**Gallus gallus Uncharacterized protein (MTMR14)**

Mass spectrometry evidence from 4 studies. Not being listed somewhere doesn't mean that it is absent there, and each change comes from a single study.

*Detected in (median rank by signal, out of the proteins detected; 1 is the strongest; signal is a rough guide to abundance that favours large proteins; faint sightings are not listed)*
* DT40 cells  #3100 of 5100 (2 studies, 2600 to 3600)
* midbrain  #3400 of 5800 (1 study)
* bursa of Fabricius (Gallus gallus with Reticuloendotheliosis virus)  #3500 of 5600 (1 study)